# Homo sapiens Fibronectin type III domain-containing protein 3B (FNDC3B) (entries 1 to 206 of 618)

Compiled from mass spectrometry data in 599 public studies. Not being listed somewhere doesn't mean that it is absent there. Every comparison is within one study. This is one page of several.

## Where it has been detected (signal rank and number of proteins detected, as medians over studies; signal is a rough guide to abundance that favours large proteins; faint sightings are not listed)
  Hs 578T cells | no. 340 of 5800 (1 study)
  osteoblasts | no. 520 of 7100 (1 study)
  astrocytes | no. 490 of 5600 (1 study)
  NCI-H929 cells | no. 660 of 8500 (1 study)
  SU.86.86 cells | no. 740 of 7900 (1 study)
  astrocytes (Homo sapiens with Severe acute respiratory syndrome coronavirus 2) | no. 660 of 5600 (1 study)
  kidney tubular epithelial cells | no. 860 of 9200 (1 study)
  astrocytes (Homo sapiens with Human immunodeficiency virus 1 with Severe acute respiratory syndrome coronavirus 2) | no. 700 of 5600 (1 study)
  proximal tubular epithelial cells | no. 750 of 6400 (1 study)
  lung microvascular endothelial cells | no. 640 of 4600 (1 study)
  TIG-3 cells | no. 780 of 6700 (1 study)
  hepatic stellate cells | no. 820 of 6400 (1 study)
  MRC-5 cells (Homo sapiens with Simian adenovirus Y25 with Severe acute respiratory syndrome coronavirus 2) | no. 820 of 5900 (1 study)
  Huh7 cells (Homo sapiens with Severe acute respiratory syndrome coronavirus 2) | no. 940 of 7600 (1 study)
  hTERT RPE-1 cells | no. 980 of 7100 (3 studies, 650 to 2800)
  mesenchymal stem cells | no. 820 of 4800 (4 studies, 640 to 1100)
  iPSC-derived endothelial cells | no. 970 of 6700 (1 study)
  HFFF2 cells | no. 1000 of 6700 (1 study)
  KYSE-270 cells | no. 1100 of 8300 (1 study)
  aortic smooth muscle cells | no. 900 of 5300 (1 study)
  blood outgrowth endothelial cells | no. 1200 of 8300 (1 study)
  placenta barrier model | no. 1200 of 7000 (1 study)
  pleura | no. 1100 of 5500 (1 study)
  bone marrow-derived mesenchymal stromal cells | no. 370 of 650 (1 study)
  bone marrow mesenchymal stem cells | no. 1100 of 5500 (2 studies, 770 to 1400)
  BT-20 cells | no. 1300 of 8100 (1 study)
  Hep3B2.1-7 cells | no. 1200 of 6600 (1 study)
  HFE145 cells | no. 720 of 2400 (1 study)
  bone marrow stromal stem cells | no. 900 of 3700 (1 study)
  ARPE-19 cells | no. 1200 of 6600 (2 studies, 680 to 1700)
  HLE-B3 cells | no. 1000 of 4600 (1 study)
  HCCLM3 cells | no. 1200 of 5800 (1 study)
  tonsil | no. 1100 of 5000 (1 study)
  Huh7 cells | no. 1400 of 7400 (9 studies, middle half 1200 to 2500)
  SK-MEL-28 cells | no. 1700 of 11000 (1 study)
  SNU-423 cells | no. 1300 of 6600 (1 study)
  NCH82 cells | no. 840 of 2600 (1 study)
  low-grade serous ovarian cancer cells | no. 970 of 3400 (1 study)
  HUVEC | no. 1400 of 6300 (6 studies, 440 to 2700)
  myospheres | no. 850 of 2500 (1 study)
  1BR3-hTERT cells | no. 1500 of 7400 (1 study)
  liver endothelial cells | no. 1600 of 8400 (1 study)
  A-498 cells | no. 1500 of 7400 (1 study)
  valve interstitial cells | no. 1500 of 7600 (1 study)
  fibroblasts (Homo sapiens with Human betaherpesvirus 5) | no. 1500 of 6900 (1 study)
  cardiac endothelial cells | no. 1600 of 8400 (1 study)
  hTERT-BJ-5ta fibroblasts | no. 860 of 2300 (1 study)
  N/TERT-1 keratinocytes | no. 1500 of 6900 (1 study)
  NCI-H1568 cells | no. 1500 of 7200 (1 study)
  osteosarcoma cells | no. 1500 of 7100 (1 study)
  HFFF-TERT fibroblasts (Homo sapiens with human cytomegalovirus) | no. 1400 of 5800 (1 study)
  Huh7 cells (Homo sapiens with SARS coronavirus) | no. 1500 of 6500 (1 study)
  mesangial cells | no. 1500 of 6800 (1 study)
  endothelial cells | no. 1200 of 4300 (1 study)
  1321N1 cells | no. 2000 of 11000 (1 study)
  fibroblasts (Homo sapiens with Murine respirovirus) | no. 1600 of 7300 (1 study)
  trophectoderm stem cells | no. 1100 of 3000 (1 study)
  brain microvascular endothelial cells | no. 1300 of 4900 (5 studies, 600 to 2100)
  lung endothelial cells | no. 1800 of 8500 (1 study)
  lentoid bodies | no. 1800 of 8700 (1 study)
  LM2 cells | no. 1700 of 7400 (1 study)
  Huh7 cells (Homo sapiens with MERS coronavirus) | no. 1600 of 6900 (1 study)
  Calu-3 cells | no. 1700 of 7400 (2 studies, 870 to 2500)
  bone marrow mesenchymal stromal cells | no. 1400 of 4800 (2 studies, 1200 to 1600)
  myoblasts | no. 1200 of 3400 (1 study)
  Calu-3 cells (Homo sapiens with Severe acute respiratory syndrome coronavirus 2) | no. 1700 of 7400 (4 studies, 1400 to 2500)
  giant cell tumor of bone cells | no. 1700 of 7000 (1 study)
  kidney endothelial cells | no. 1900 of 8500 (1 study)
  MRC-5 cells | no. 1400 of 4700 (2 studies, 910 to 1900)
  A549-hACE2 cells | no. 1700 of 6700 (1 study)
  HFFF-TERT fibroblasts (Homo sapiens with Vaccinia virus) | no. 1700 of 6900 (2 studies, 1300 to 2100)
  cancer-associated fibroblasts | no. 1700 of 6700 (2 studies, 1300 to 2000)
  foreskin fibroblasts | no. 1500 of 5100 (2 studies, 870 to 2100)
  liver sinusoidal endothelial cells | no. 1700 of 6800 (1 study)
  iPSC-derived midbrain progenitor cells | no. 1700 of 6700 (1 study)
  myoblasts (Homo sapiens with Zika virus) | no. 1200 of 3300 (1 study)
  fibroblasts | no. 1600 of 5700 (6 studies, 1000 to 3200)
  cholangiocytes | no. 1800 of 7500 (1 study)
  HFFF-TERT fibroblasts | no. 1700 of 6900 (2 studies, 1400 to 2000)
  H226 cells | no. 1200 of 3100 (1 study)
  endothelial colony forming cells | no. 1900 of 8300 (1 study)
  A549-hACE2 cells (Homo sapiens with Severe acute respiratory syndrome coronavirus 2) | no. 1700 of 6700 (1 study)
  SW1710 cells | no. 1100 of 2500 (1 study)
  brain endothelial cells | no. 1900 of 8500 (1 study)
  RH36 cells | no. 1400 of 4300 (1 study)
  HPAC cells | no. 1700 of 6100 (1 study)
  HSMM-C3 cells | no. 1400 of 4100 (1 study)
  293T cells (Homo sapiens with Severe acute respiratory syndrome coronavirus 2) | no. 1900 of 7600 (1 study)
  BT40 cells | no. 1400 of 4600 (1 study)
  granulosa cells | no. 1500 of 5200 (2 studies, 1500 to 1600)
  BT-549 cells | no. 1800 of 7000 (3 studies, 750 to 3600)
  meibomian gland carcinoma cells | no. 1300 of 3800 (1 study)
  293T cells | no. 1900 of 7600 (1 study)
  dermal lymphatic endothelial cells | no. 1500 of 4600 (1 study)
  UPMM3 cells | no. 1200 of 3200 (1 study)
  induced hepatocytes | no. 1700 of 5900 (1 study)
  synovial fibroblasts | no. 1700 of 6000 (1 study)
  SaOS-2 cells | no. 1800 of 7000 (1 study)
  AsPC-1 cells | no. 1800 of 6700 (1 study)
  HK-2 cells (Homo sapiens with Severe acute respiratory syndrome coronavirus 2) | no. 1500 of 4300 (1 study)
  aortic endothelial cells | no. 1800 of 6100 (2 studies, 1700 to 1900)
  DKFZ-BT66 cells | no. 1700 of 5700 (1 study)
  MKN45 cells | no. 1100 of 2400 (1 study)
  BJ-5ta cells | no. 1800 of 6400 (1 study)
  skeletal muscle myotubes | no. 1400 of 3400 (2 studies, 880 to 1800)
  Tig120 fibroblasts | no. 1400 of 3500 (1 study)
  DU145 cells | no. 1900 of 6200 (2 studies, 940 to 2800)
  myotubes | no. 1400 of 3700 (2 studies, 1300 to 1600)
  NUGC-4 cells | no. 1200 of 2300 (1 study)
  bone marrow plasma cells | no. 1700 of 4900 (2 studies, 1500 to 1900)
  iPSC-derived astrocytes (Homo sapiens with JC polyomavirus) | no. 2100 of 7600 (1 study)
  A549 cells (Homo sapiens with Influenza A virus) | no. 2200 of 8600 (3 studies, 1600 to 4200)
  skeletal muscle | no. 1700 of 5100 (1 study)
  H4 cells | no. 1800 of 5100 (1 study)
  urothelial cells (Homo sapiens with BK polyomavirus) | no. 2200 of 7500 (1 study)
  renal proximal tubular epithelial cells (Homo sapiens with BK polyomavirus) | no. 2200 of 7500 (1 study)
  A375R cells | no. 1900 of 5600 (1 study)
  cytotrophoblast progenitor cells | no. 1400 of 2900 (1 study)
  HFFF2 cells (Homo sapiens with Human betaherpesvirus 5) | no. 2100 of 6800 (1 study)
  UPMM2 cells | no. 1400 of 3000 (1 study)
  OECM-1 cells | no. 2100 of 6700 (1 study)
  DKFZ-BT40 cells | no. 1900 of 5600 (1 study)
  olfactory neuroepithelial cells | no. 1400 of 2900 (1 study)
  HepG2 cells | no. 2100 of 6400 (18 studies, middle half 1600 to 2800)
  urothelial cells | no. 2200 of 7500 (1 study)
  renal proximal tubular epithelial cells | no. 2200 of 7500 (1 study)
  A431 cells | no. 2300 of 8000 (2 studies, 2000 to 2600)
  cartilage chondrocytes | no. 1400 of 3100 (1 study)
  1411H cells | no. 1200 of 2100 (1 study)
  RPE1 cells | no. 1800 of 4600 (3 studies, 1600 to 2000)
  articular chondrocytes | no. 2200 of 7200 (1 study)
  CFPAC-1 cells | no. 1300 of 2300 (1 study)
  SNU-387 cells | no. 2100 of 6300 (2 studies, 1500 to 2700)
  synovial membrane | no. 2200 of 7000 (1 study)
  451Lu cells | no. 1700 of 4000 (1 study)
  PEO1 cells | no. 2100 of 6300 (1 study)
  MD55A3 cells | no. 2400 of 7700 (1 study)
  umbilical vein endothelial cells | no. 2100 of 5900 (3 studies, 1800 to 2500)
  HFF-1 cells | no. 1900 of 4700 (4 studies, 1700 to 3900)
  NCI-H292 cells | no. 2100 of 6000 (1 study)
  iPSC-derived cardioids | no. 1900 of 4600 (1 study)
  NCI-H1650 cells | no. 1600 of 3300 (1 study)
  pericytes | no. 2200 of 6500 (1 study)
  metastatic pancreatic ductal adenocarcinoma tumor | no. 2300 of 7000 (1 study)
  WI-38 cells | no. 1400 of 2500 (1 study)
  dermal fibroblasts | no. 2100 of 5700 (9 studies, middle half 1200 to 2300)
  HFFF-TERT fibroblasts (Homo sapiens with Human betaherpesvirus 5) | no. 2300 of 7000 (2 studies, 1700 to 2900)
  RT-112 cells | no. 1400 of 2600 (1 study)
  JJN-3 cells | no. 2600 of 8400 (1 study)
  KMS-34 cells | no. 1900 of 4700 (1 study)
  BJ fibroblasts | no. 1400 of 2500 (1 study)
  RD cells | no. 2500 of 7700 (2 studies, 1400 to 3500)
  amniotic fluid cells | no. 1500 of 2700 (1 study)
  D283 Med cells | no. 2800 of 9600 (1 study)
  podocytes | no. 1400 of 2400 (1 study)
  SUM159PT cells | no. 2100 of 5600 (5 studies, 1300 to 3700)
  fibroblasts (Homo sapiens with human cytomegalovirus) | no. 2300 of 6600 (1 study)
  HPNE cells | no. 2000 of 4900 (1 study)
  coronary artery smooth muscle cells | no. 1700 of 3600 (2 studies, 1600 to 1900)
  A549-ACE2 cells (Homo sapiens with Severe acute respiratory syndrome-related coronavirus) | no. 2200 of 5700 (1 study)
  MDA-MB-231 cells | no. 2200 of 5600 (22 studies, middle half 1800 to 2500)
  gastric cancer cell lines | no. 2500 of 7500 (1 study)
  SCaBER cells | no. 2100 of 5400 (1 study)
  HepAD38 cells | no. 1900 of 4400 (1 study)
  U-87 MG cells | no. 2600 of 7900 (2 studies, 2200 to 3000)
  pericytes (Homo sapiens with Human immunodeficiency virus 1 with Severe acute respiratory syndrome coronavirus 2) | no. 2400 of 6500 (1 study)
  luminal progenitor cells | no. 2300 of 5800 (1 study)
  placental villi | no. 1700 of 3200 (1 study)
  THP-1 macrophages | no. 2200 of 5500 (5 studies, 1600 to 3300)
  pericytes (Homo sapiens with Severe acute respiratory syndrome coronavirus 2) | no. 2400 of 6500 (1 study)
  WM239A cells | no. 2500 of 7200 (1 study)
  A549 cells (Homo sapiens with Simian adenovirus Y25 with Severe acute respiratory syndrome coronavirus 2) | no. 2400 of 6400 (1 study)
  pancreatic tumor | no. 2700 of 8200 (2 studies, 2500 to 3000)
  bronchial epithelial cells (Homo sapiens with Severe acute respiratory syndrome coronavirus 2) | no. 2200 of 5400 (1 study)
  HFF-1 cells (Homo sapiens with Human betaherpesvirus 5) | no. 2200 of 5100 (1 study)
  coronary artery endothelial cells | no. 2100 of 4700 (3 studies, 1200 to 3000)
  Capan-2 cells | no. 2100 of 4900 (1 study)
  SW1990 cells | no. 2600 of 7000 (1 study)
  bladder cancer cell lines | no. 2200 of 4900 (1 study)
  RMG-1 cells | no. 1600 of 2500 (1 study)
  H441 cells | no. 2700 of 7600 (3 studies, 1800 to 3100)
  craniopharyngioma | no. 2300 of 5300 (1 study)
  skin fibroblasts | no. 2000 of 4100 (9 studies, middle half 1400 to 2100)
  macrophages | no. 1900 of 3900 (1 study)
  diffuse intrinsic pontine glioma cells | no. 1900 of 3800 (1 study)
  cardiac fibroblasts | no. 1800 of 3200 (2 studies, 1100 to 2400)
  HFF-1 cells (Homo sapiens with Monkeypox virus) | no. 1700 of 3000 (1 study)
  bile duct | no. 2100 of 4600 (1 study)
  OV231 cells | no. 2700 of 7200 (1 study)
  NCI-H1975 cells | no. 2800 of 7900 (1 study)
  lung | no. 3000 of 8800 (3 studies, 2900 to 5000)
  NCI-H2030 cells | no. 2400 of 5600 (2 studies, 2100 to 2700)
  bronchial epithelial cells (Homo sapiens with Severe acute respiratory syndrome-related coronavirus) | no. 2400 of 5400 (1 study)
  placental villi (Homo sapiens with Zika virus) | no. 1800 of 3200 (1 study)
  bronchial epithelial cells | no. 2400 of 5500 (1 study)
  iPSC-derived astrocytes | no. 2700 of 6800 (4 studies, 1300 to 3900)
  bone marrow mesenchymal progenitor cells | no. 1900 of 3500 (1 study)
  MDA-MB-231-LM2 cells | no. 2400 of 5600 (1 study)
  OMM2.3 cells | no. 1900 of 3300 (1 study)
  HFF cells infected with parasites (Toxoplasma gondii with Homo sapiens) | no. 2100 of 4000 (1 study)
  cultured cancer cells | no. 3000 of 8300 (1 study)
  GSC456 glioblastoma stem cells | no. 2800 of 7000 (1 study)
  GP2d cells | no. 2700 of 6700 (1 study)
  HMC3 cells | no. 3000 of 8100 (2 studies, 2200 to 3800)
  oral squamous cell carcinoma | no. 2200 of 4600 (1 study)
  HT-1080 cells | no. 2400 of 5000 (5 studies, 850 to 3100)